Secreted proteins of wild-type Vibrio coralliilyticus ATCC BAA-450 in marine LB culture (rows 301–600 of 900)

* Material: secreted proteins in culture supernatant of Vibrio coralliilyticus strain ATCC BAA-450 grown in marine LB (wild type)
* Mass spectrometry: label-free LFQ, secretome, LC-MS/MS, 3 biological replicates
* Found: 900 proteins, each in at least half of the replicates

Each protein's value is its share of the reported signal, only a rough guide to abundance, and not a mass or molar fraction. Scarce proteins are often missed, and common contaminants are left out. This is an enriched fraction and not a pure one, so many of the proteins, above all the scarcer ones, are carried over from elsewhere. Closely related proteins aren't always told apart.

301. D-sedoheptulose 7-phosphate isomerase (WP_006957880.1) | 0.032%
302. pseudaminic acid synthase (WP_038513989.1) | 0.032%
303. translational GTPase TypA (WP_006957230.1) | 0.032%
304. UPI0001B958A1 | 0.031%
305. lytic polysaccharide monooxygenase (WP_006960811.1) | 0.031%
306. peptidoglycan-associated lipoprotein Pal (WP_006962841.1) | 0.031%
307. glutamate--tRNA ligase (WP_006957399.1) | 0.031%
308. chemotaxis protein CheW (WP_006959436.1) | 0.031%
309. aminotransferase class III-fold pyridoxal phosphate-dependent enzyme (WP_006963379.1) | 0.031%
310. integration host factor subunit beta (WP_006959336.1) | 0.031%
311. 50S ribosomal protein L22 (WP_006963216.1) | 0.031%
312. phosphopentomutase (WP_006957969.1) | 0.031%
313. DUF2066 domain-containing protein (WP_006963093.1) | 0.031%
314. glutamine-hydrolyzing carbamoyl-phosphate synthase small subunit (WP_006957987.1) | 0.031%
315. translation initiation factor IF-2 (WP_006958048.1) | 0.03%
316. peptidoglycan DD-metalloendopeptidase family protein (WP_006962306.1) | 0.03%
317. lysine--tRNA ligase (WP_006958058.1) | 0.03%
318. alpha,alpha-phosphotrehalase (WP_006957850.1) | 0.029%
319. UPI0001B951E6 | 0.029%
320. tol-pal system protein YbgF (WP_006962840.1) | 0.029%
321. azurin (WP_006960840.1) | 0.029%
322. ribonucleoside-diphosphate reductase subunit alpha (WP_006962486.1) | 0.029%
323. elongation factor G (WP_006957064.1) | 0.029%
324. manganese-dependent inorganic pyrophosphatase (WP_006962769.1) | 0.029%
325. recombinase RecA (WP_031343405.1) | 0.028%
326. MalM family protein (WP_006961439.1) | 0.028%
327. ABC transporter substrate-binding protein (WP_006958092.1) | 0.028%
328. class I poly(R)-hydroxyalkanoic acid synthase (WP_006961110.1) | 0.028%
329. aminopeptidase PepB (WP_006959824.1) | 0.028%
330. DUF5011 domain-containing protein (WP_006960599.1) | 0.028%
331. hypothetical protein (WP_231115567.1) | 0.028%
332. 50S ribosomal protein L10 (WP_006957114.1) | 0.027%
333. hypothetical protein (WP_006958910.1) | 0.027%
334. Fe-S biogenesis protein NfuA (WP_006957194.1) | 0.027%
335. pyridoxine 5-phosphate synthase (WP_006957789.1) | 0.027%
336. leukocidin family pore-forming toxin (WP_006962204.1) | 0.027%
337. arsenate reductase (glutaredoxin) (WP_006963090.1) | 0.027%
338. glucose-6-phosphate isomerase (WP_006958343.1) | 0.027%
339. DUF3069 domain-containing protein (WP_006960986.1) | 0.027%
340. ketoacyl-ACP synthase III (WP_006959287.1) | 0.027%
341. periplasmic nitrate reductase subunit alpha (WP_006961045.1) | 0.027%
342. glucose-6-phosphate dehydrogenase (WP_006961274.1) | 0.026%
343. mannose-1-phosphate guanylyltransferase/mannose-6-phosphate isomerase (WP_039952773.1) | 0.026%
344. glutamine--tRNA ligase (WP_006959593.1) | 0.026%
345. stringent starvation protein A (WP_006958022.1) | 0.026%
346. UDP-N-acetylglucosamine 4,6-dehydratase (inverting) (WP_038514007.1) | 0.026%
347. UPI0001B93DB6 | 0.026%
348. methionine--tRNA ligase (WP_039952579.1) | 0.025%
349. type VI secretion system ATPase TssH (WP_006962083.1) | 0.025%
350. hydroxymethylbilane synthase (WP_006957337.1) | 0.025%
351. Grx4 family monothiol glutaredoxin (WP_006962978.1) | 0.025%
352. peptidylprolyl isomerase (WP_006963227.1) | 0.025%
353. autoinducer 2-binding periplasmic protein LuxP (WP_006961079.1) | 0.025%
354. 30S ribosomal protein S5 (WP_006963208.1) | 0.025%
355. 30S ribosomal protein S10 (WP_001181007.1) | 0.025%
356. transporter substrate-binding domain-containing protein (WP_006957439.1) | 0.024%
357. nucleotide exchange factor GrpE (WP_006959626.1) | 0.024%
358. ribose ABC transporter substrate-binding protein RbsB (WP_006960604.1) | 0.024%
359. transketolase (WP_006960907.1) | 0.024%
360. collagenase (WP_006960234.1) | 0.024%
361. hypothetical protein (WP_019276071.1) | 0.024%
362. translation initiation factor IF-1 (WP_001040192.1) | 0.023%
363. 30S ribosomal protein S2 (WP_006957912.1) | 0.023%
364. starch-binding protein (WP_006958654.1) | 0.023%
365. hypothetical protein (WP_006960975.1) | 0.023%
366. Rsd/AlgQ family anti-sigma factor (WP_006957110.1) | 0.023%
367. transporter substrate-binding domain-containing protein (WP_031343191.1) | 0.023%
368. formate C-acetyltransferase (WP_006959046.1) | 0.023%
369. membrane protein (WP_006957960.1) | 0.023%
370. cupin domain-containing protein (WP_039951973.1) | 0.023%
371. urocanate hydratase (WP_006962016.1) | 0.023%
372. META domain-containing protein (WP_006962741.1) | 0.023%
373. FAD-binding protein (WP_006962201.1) | 0.023%
374. phosphoglucomutase (alpha-D-glucose-1,6-bisphosphate-dependent) (WP_006959586.1) | 0.023%
375. Tol-Pal system beta propeller repeat protein TolB (WP_006962842.1) | 0.022%
376. aspartate-semialdehyde dehydrogenase (WP_039952568.1) | 0.022%
377. glutamate synthase large subunit (WP_006958043.1) | 0.022%
378. bifunctional 3,4-dihydroxy-2-butanone-4-phosphate synthase/GTP cyclohydrolase II (WP_006957920.1) | 0.022%
379. DUF2057 family protein (WP_006962808.1) | 0.022%
380. DUF2282 domain-containing protein (WP_006957632.1) | 0.022%
381. transcription termination factor Rho (WP_004745495.1) | 0.022%
382. cAMP-activated global transcriptional regulator CRP (WP_004410522.1) | 0.022%
383. NirD/YgiW/YdeI family stress tolerance protein (WP_006960977.1) | 0.022%, detected in 2 of 3
384. inorganic diphosphatase (WP_006958318.1) | 0.021%
385. hypothetical protein (WP_006960494.1) | 0.021%
386. bifunctional methylenetetrahydrofolate dehydrogenase/methenyltetrahydrofolate cyclohydrolase FolD (WP_006959385.1) | 0.021%
387. 50S ribosomal protein L31 (WP_006963341.1) | 0.021%
388. redox-regulated ATPase YchF (WP_006963107.1) | 0.021%
389. isoleucine--tRNA ligase (WP_006957712.1) | 0.021%
390. YajQ family cyclic di-GMP-binding protein (WP_006962125.1) | 0.021%
391. aspartate carbamoyltransferase (WP_006963134.1) | 0.021%
392. serine hydroxymethyltransferase (WP_006961444.1) | 0.021%
393. hypothetical protein (WP_006962578.1) | 0.021%
394. beta-ketoacyl-ACP synthase I (WP_006959468.1) | 0.021%
395. orotate phosphoribosyltransferase (WP_006963407.1) | 0.021%
396. leucine-responsive transcriptional regulator Lrp (WP_006959094.1) | 0.021%
397. aspartate--tRNA ligase (WP_006962888.1) | 0.021%
398. AAC(3) family N-acetyltransferase (WP_006963371.1) | 0.021%
399. 3-deoxy-7-phosphoheptulonate synthase AroG (WP_006960398.1) | 0.021%
400. DUF4910 domain-containing protein (WP_006963370.1) | 0.021%
401. glutathione-disulfide reductase (WP_006957626.1) | 0.021%
402. purine-nucleoside phosphorylase (WP_006960227.1) | 0.02%
403. AHH domain-containing protein (WP_006959208.1) | 0.02%
404. lactoylglutathione lyase (WP_006963077.1) | 0.02%
405. hypothetical protein (WP_006962996.1) | 0.02%
406. aminopeptidase P family protein (WP_006957538.1) | 0.02%
407. carboxypeptidase M32 (WP_006962593.1) | 0.02%
408. oligopeptidase A (WP_006957628.1) | 0.02%
409. phenylalanine--tRNA ligase subunit beta (WP_006962704.1) | 0.02%
410. LuxR/HapR/OpaR family quorum-sensing transcriptional regulator (WP_006958122.1) | 0.02%
411. MipA/OmpV family protein (WP_006959052.1) | 0.02%
412. 3-deoxy-8-phosphooctulonate synthase (WP_006963097.1) | 0.019%
413. pyruvate kinase PykF (WP_006958219.1) | 0.019%
414. TonB-dependent receptor (WP_006961658.1) | 0.019%
415. deoxyribose-phosphate aldolase (WP_006957971.1) | 0.019%
416. leucine--tRNA ligase (WP_006957361.1) | 0.019%
417. MoxR family ATPase (WP_006960684.1) | 0.019%
418. DUF2987 domain-containing protein (WP_006962274.1) | 0.019%
419. GAF domain-containing protein (WP_006962135.1) | 0.019%
420. elongation factor P-like protein YeiP (WP_006962727.1) | 0.019%
421. N-acetylglucosamine kinase (WP_006962335.1) | 0.019%
422. TonB-dependent hemoglobin/transferrin/lactoferrin family receptor (WP_006961009.1) | 0.019%
423. FAD-dependent oxidoreductase (WP_006958044.1) | 0.019%
424. type II secretion system protein GspC (WP_006957221.1) | 0.019%, detected in 2 of 3
425. ribonucleotide-diphosphate reductase subunit beta (WP_006962487.1) | 0.018%
426. ADP-glyceromanno-heptose 6-epimerase (WP_006963384.1) | 0.018%
427. phosphoribosylformylglycinamidine cyclo-ligase (WP_006959607.1) | 0.018%
428. phenylalanine--tRNA ligase subunit alpha (WP_006962705.1) | 0.018%
429. 50S ribosomal protein L25 (WP_006962536.1) | 0.018%
430. aspartate-semialdehyde dehydrogenase (WP_006959466.1) | 0.018%
431. YbaB/EbfC family nucleoid-associated protein (WP_006959389.1) | 0.018%
432. asparagine--tRNA ligase (WP_029236143.1) | 0.018%
433. OmpH family outer membrane protein (WP_171366175.1) | 0.018%
434. 6,7-dimethyl-8-ribityllumazine synthase (WP_006957919.1) | 0.018%
435. histidine ammonia-lyase (WP_006962015.1) | 0.018%
436. 5-(carboxyamino)imidazole ribonucleotide mutase (WP_006957519.1) | 0.017%
437. outer membrane protein assembly factor BamA (WP_006957904.1) | 0.017%
438. UPI0001B94EC9 | 0.017%
439. 2-methylcitrate synthase (WP_006962101.1) | 0.017%
440. RNA polymerase-binding protein DksA (WP_006958112.1) | 0.017%
441. N-acetylmuramidase family protein (WP_006960150.1) | 0.017%
442. CoA-acylating methylmalonate-semialdehyde dehydrogenase (WP_006960834.1) | 0.017%
443. glyceraldehyde-3-phosphate dehydrogenase (WP_006960652.1) | 0.017%
444. carbonate dehydratase (WP_006958120.1) | 0.017%
445. ISC system 2Fe-2S type ferredoxin (WP_006959826.1) | 0.016%
446. pyruvate dehydrogenase (acetyl-transferring) E1 component subunit alpha (WP_006960847.1) | 0.016%
447. transcription elongation factor GreA (WP_006958072.1) | 0.016%
448. cytochrome b562 (WP_006961269.1) | 0.016%
449. hypothetical protein (WP_006962597.1) | 0.016%
450. flagellar basal body rod protein FlgC (WP_006957418.1) | 0.016%
451. porin (WP_236612203.1) | 0.016%
452. TRAP transporter substrate-binding protein (WP_006960566.1) | 0.016%
453. leukocidin family pore-forming toxin (WP_006962725.1) | 0.016%
454. hypothetical protein (WP_006959762.1) | 0.015%
455. glycine--tRNA ligase subunit alpha (WP_006957480.1) | 0.015%
456. cell division protein ZapB (WP_006963347.1) | 0.015%
457. MBL fold metallo-hydrolase (WP_039951919.1) | 0.015%
458. molecular chaperone HtpG (WP_006957390.1) | 0.015%
459. uridine kinase (WP_006962998.1) | 0.015%
460. DUF2796 domain-containing protein (WP_006958334.1) | 0.015%
461. transcription termination/antitermination protein NusG (WP_006957116.1) | 0.015%
462. ROK family protein (WP_006959262.1) | 0.015%
463. thioredoxin-disulfide reductase (WP_006958927.1) | 0.015%
464. 3-hydroxyisobutyrate dehydrogenase (WP_006960838.1) | 0.015%
465. glutathione-dependent disulfide-bond oxidoreductase (WP_006961359.1) | 0.015%
466. flagellar basal body rod protein FlgF (WP_006957421.1) | 0.015%
467. DsbA family protein (WP_006960534.1) | 0.015%
468. glycine zipper 2TM domain-containing protein (WP_019277764.1) | 0.015%
469. oxidative damage protection protein (WP_006958274.1) | 0.015%
470. UPI0001B93960 | 0.015%
471. bifunctional acetaldehyde-CoA/alcohol dehydrogenase (WP_006962952.1) | 0.015%
472. UPI0001B94636 | 0.014%
473. extracellular solute-binding protein (WP_006961190.1) | 0.014%
474. enoyl-CoA hydratase (WP_006960836.1) | 0.014%
475. 3-hydroxyacyl-ACP dehydratase FabZ (WP_006957902.1) | 0.014%
476. aspartate carbamoyltransferase regulatory subunit (WP_006963135.1) | 0.014%
477. M14 family metallocarboxypeptidase (WP_006961255.1) | 0.014%
478. DUF1521 domain-containing protein (WP_006958402.1) | 0.014%
479. UPI0001B949C2 | 0.014%
480. NAD-dependent malic enzyme (WP_006958916.1) | 0.014%
481. UPI0001B95013 | 0.014%
482. pitrilysin family protein (WP_006957080.1) | 0.014%
483. cysteine--tRNA ligase (WP_006962923.1) | 0.014%
484. phosphoribosylformylglycinamidine synthase (WP_006959613.1) | 0.014%
485. 30S ribosomal protein S12 (WP_004399892.1) | 0.014%
486. proline--tRNA ligase (WP_006957875.1) | 0.014%
487. UMP kinase (WP_006957910.1) | 0.014%
488. D-alanine--D-alanine ligase (WP_006961005.1) | 0.014%
489. 50S ribosome-binding protein YggL (WP_006962588.1) | 0.014%
490. succinylglutamate-semialdehyde dehydrogenase (WP_006963237.1) | 0.013%
491. mannose-6-phosphate isomerase, class I (WP_006962827.1) | 0.013%
492. arginine deiminase (WP_038513651.1) | 0.013%
493. 30S ribosomal protein S18 (WP_000090472.1) | 0.013%
494. 6-phosphogluconolactonase (WP_006961275.1) | 0.013%
495. succinate dehydrogenase flavoprotein subunit (WP_006959577.1) | 0.013%
496. 50S ribosomal protein L5 (WP_004745887.1) | 0.013%
497. cytosine deaminase (WP_006960658.1) | 0.013%
498. 5-methylthioadenosine/S-adenosylhomocysteine nucleosidase (WP_006957758.1) | 0.013%
499. L-threonine 3-dehydrogenase (WP_006960706.1) | 0.013%
500. thymidylate synthase (WP_006957726.1) | 0.013%
501. DUF4344 domain-containing metallopeptidase (WP_236612194.1) | 0.013%
502. preprotein translocase subunit SecA (WP_006957990.1) | 0.013%
503. flagellar basal body L-ring protein FlgH (WP_006957423.1) | 0.013%
504. NADP-dependent oxidoreductase (WP_006957076.1) | 0.013%
505. S-(hydroxymethyl)glutathione dehydrogenase/class III alcohol dehydrogenase (WP_006961299.1) | 0.013%
506. UPI0001B939CA | 0.013%
507. YHS domain-containing (seleno)protein (WP_006961785.1) | 0.013%
508. uridine phosphorylase (WP_006963005.1) | 0.013%
509. purine nucleoside phosphoramidase (WP_006959079.1) | 0.013%
510. FKBP-type peptidyl-prolyl cis-trans isomerase (WP_006957058.1) | 0.013%
511. hypothetical protein (WP_006961831.1) | 0.012%
512. succinylglutamate desuccinylase (WP_006962046.1) | 0.012%
513. amidohydrolase (WP_006963222.1) | 0.012%
514. hypothetical protein (WP_019275651.1) | 0.012%
515. gamma-glutamyl-gamma-aminobutyrate hydrolase family protein (WP_006962231.1) | 0.012%
516. 3-oxoacyl-ACP reductase FabG (WP_029236328.1) | 0.012%
517. glycosyl hydrolase family 18 protein (WP_039951667.1) | 0.012%
518. nitrogen regulatory protein P-II (WP_006957894.1) | 0.012%
519. hypothetical protein (WP_039952717.1) | 0.012%
520. peptide chain release factor 1 (WP_006963101.1) | 0.012%
521. OmpA family protein (WP_006957400.1) | 0.012%
522. TAXI family TRAP transporter solute-binding subunit (WP_006960216.1) | 0.012%
523. STAS domain-containing protein (WP_006959923.1) | 0.012%
524. BolA family iron metabolism protein IbaG (WP_006963149.1) | 0.012%
525. flagellar assembly lipoprotein FlgP (WP_006957411.1) | 0.012%
526. DUF1343 domain-containing protein (WP_006959171.1) | 0.012%
527. hypothetical protein (WP_006961318.1) | 0.012%
528. methyltransferase (WP_006960727.1) | 0.012%
529. carbohydrate-binding protein (WP_039951895.1) | 0.012%
530. 1,4-alpha-glucan branching protein GlgB (WP_006961807.1) | 0.011%
531. porin (WP_006957397.1) | 0.011%
532. 4-hydroxy-tetrahydrodipicolinate reductase (WP_006957988.1) | 0.011%
533. PhoH family protein (WP_006963132.1) | 0.011%
534. 50S ribosomal protein L24 (WP_004745885.1) | 0.011%
535. Dyp-type peroxidase (WP_006959529.1) | 0.011%
536. phosphoglycerate dehydrogenase (WP_006957810.1) | 0.011%
537. isoprenoid biosynthesis glyoxalase ElbB (WP_006960749.1) | 0.011%
538. peroxide stress protein YaaA (WP_006957977.1) | 0.011%
539. phosphoribosylaminoimidazolesuccinocarboxamide synthase (WP_006962468.1) | 0.011%
540. XTP/dITP diphosphatase (WP_006958269.1) | 0.011%
541. YceH family protein (WP_006961081.1) | 0.011%
542. YciK family oxidoreductase (WP_006959251.1) | 0.011%
543. type I methionyl aminopeptidase (WP_006957913.1) | 0.011%
544. malate dehydrogenase (WP_006963342.1) | 0.011%
545. exoribonuclease II (WP_006960612.1) | 0.011%
546. phosphoenolpyruvate carboxylase (WP_006963294.1) | 0.011%
547. ABC transporter substrate-binding protein (WP_006961618.1) | 0.011%
548. glycerol-3-phosphate dehydrogenase (WP_006961076.1) | 0.011%
549. F0F1 ATP synthase subunit gamma (WP_006957444.1) | 0.011%
550. HDOD domain-containing protein (WP_006959982.1) | 0.011%
551. UPI0001B94179 | 0.011%
552. gamma-glutamyltransferase (WP_006957636.1) | 0.011%
553. flagellar assembly peptidoglycan hydrolase FlgJ (WP_006957425.1) | 0.011%
554. DNA-directed RNA polymerase subunit omega (WP_006957184.1) | 0.011%
555. assimilatory sulfite reductase (NADPH) flavoprotein subunit (WP_006963180.1) | 0.011%
556. UPI0001B949E1 | 0.01%
557. Hsp33 family molecular chaperone HslO (WP_006957223.1) | 0.01%
558. LPS assembly protein LptD (WP_006958181.1) | 0.01%
559. tryptophanase (WP_006960196.1) | 0.01%
560. CBS domain-containing protein (WP_006959761.1) | 0.01%
561. response regulator (WP_006959910.1) | 0.01%
562. GyrI-like domain-containing protein (WP_006961704.1) | 0.01%
563. 3-deoxy-7-phosphoheptulonate synthase (WP_039952371.1) | 0.01%
564. UPI0001B94FD0 | 0.01%
565. UPI0001B94699 | 0.01%
566. 2,3,4,5-tetrahydropyridine-2,6-dicarboxylate N-succinyltransferase (WP_006959768.1) | 0.01%
567. tyrosine--tRNA ligase (WP_006958077.1) | 0.01%
568. 50S ribosomal protein L13 (WP_006877363.1) | 0.01%
569. 50S ribosomal protein L20 (WP_004401084.1) | 0.01%
570. integration host factor subunit alpha (WP_006962729.1) | 0.01%
571. PEGA domain-containing protein (WP_006960205.1) | 0.0099%
572. SPOR domain-containing protein (WP_006961006.1) | 0.0099%
573. glutamate-1-semialdehyde 2,1-aminomutase (WP_006958083.1) | 0.0098%
574. tryptophan--tRNA ligase (WP_006957143.1) | 0.0097%
575. IscS subfamily cysteine desulfurase (WP_006959830.1) | 0.0097%
576. hypothetical protein (WP_006957377.1) | 0.0096%
577. Lpp/OprI family alanine-zipper lipoprotein (WP_006960232.1) | 0.0096%
578. UDP-N-acetylglucosamine 1-carboxyvinyltransferase (WP_006963148.1) | 0.0096%
579. alpha-ketoacid dehydrogenase subunit beta (WP_006960846.1) | 0.0095%
580. porin (WP_006960798.1) | 0.0095%
581. peptide deformylase (WP_006957514.1) | 0.0095%
582. UPI0001B95A43 | 0.0094%
583. diaminopimelate decarboxylase (WP_006957332.1) | 0.0094%
584. Slp family lipoprotein (WP_006959298.1) | 0.0094%
585. peptide chain release factor 2 (WP_152472314.1) | 0.0093%
586. hypothetical protein (WP_006962256.1) | 0.0092%
587. replication initiation negative regulator SeqA (WP_006959587.1) | 0.0092%
588. 3-methyl-2-oxobutanoate hydroxymethyltransferase (WP_006958115.1) | 0.0091%
589. GFA family protein (WP_006960932.1) | 0.0091%
590. DUF1481 domain-containing protein (WP_039952769.1) | 0.0091%
591. hypothetical protein (WP_006957326.1) | 0.0091%
592. hypothetical protein (WP_006960124.1) | 0.009%
593. Cof-type HAD-IIB family hydrolase (WP_006957324.1) | 0.009%
594. NAD(P)H-flavin reductase (WP_006957649.1) | 0.009%
595. 3-phosphoserine/phosphohydroxythreonine transaminase (WP_006959019.1) | 0.009%
596. GMP reductase (WP_006961226.1) | 0.009%
597. ribonuclease PH (WP_006963408.1) | 0.0089%
598. thioredoxin fold domain-containing protein (WP_006958128.1) | 0.0089%
599. 4-hydroxyphenylpyruvate dioxygenase (WP_006962003.1) | 0.0089%
600. formate dehydrogenase subunit alpha (WP_006962294.1) | 0.0089%